== vps-35, Vacuolar protein sorting-associated protein 35, Caenorhabditis elegans [Q21053] ==

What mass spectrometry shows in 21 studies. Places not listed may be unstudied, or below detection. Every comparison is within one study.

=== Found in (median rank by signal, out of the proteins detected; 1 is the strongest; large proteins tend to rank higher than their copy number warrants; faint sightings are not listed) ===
* embryo: rank 800 of 1900 (1 study)
* larva: rank 1100 of 3300 (1 study)
* whole animal: rank 1400 of 5000 (3 studies, 1300 to 2100)
* dauer larva: rank 1200 of 3100 (1 study)
* young adult: rank 1600 of 5200 (2 studies, 1400 to 1800)
* whole organism: rank 1600 of 4100 (6 studies, 540 to 1700)
* whole body: rank 1900 of 5100 (5 studies, 340 to 2900)
* gonad: rank 1600 of 2700 (1 study)

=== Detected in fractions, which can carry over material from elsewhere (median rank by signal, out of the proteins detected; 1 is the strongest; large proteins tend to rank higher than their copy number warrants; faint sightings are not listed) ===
* whole-animal lysate, insoluble fraction: rank 730 of 2700 (1 study)

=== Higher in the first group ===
* day 15 vs day 1 of adulthood, wild type — whole adult C. elegans worms — 1.8-fold (n=4)

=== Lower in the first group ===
* added Hsp17 vs no added chaperone — soluble fraction of lysate from non-synchronized hsp-17 deletion Caenorhabditis elegans heated at 37 °C — 1.6-fold (n=4)
* added Sip1 vs no added chaperone — soluble fraction of lysate from non-synchronized hsp-17 deletion Caenorhabditis elegans heated at 37 °C — 2.1-fold (n=4)
* daf-2(e1370) vs wild type, both at day 15 of adulthood — whole adult C. elegans worms — 2.7-fold (n=4)

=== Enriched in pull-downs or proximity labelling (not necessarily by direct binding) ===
* GCN-1 pull-down vs N2 control — GFP-Trap pull-downs from Caenorhabditis elegans — quantified only in GCN-1 IP (n=3)
* Hsp16.2 pull-down vs pre-immune serum control, at 20 °C — antiserum co-immunoprecipitations from lysate of mixed-stage Caenorhabditis elegans worms — 2.7-fold (n=3)
* Hsp16.2 pull-down vs pre-immune serum control, at 37 °C — antiserum co-immunoprecipitations from lysate of mixed-stage Caenorhabditis elegans worms — 2.6-fold (n=3)

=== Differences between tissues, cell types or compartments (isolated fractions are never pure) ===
* gonad vs intestine, tissue pooled from five worms — Caenorhabditis elegans — 4.9-fold higher (n=4)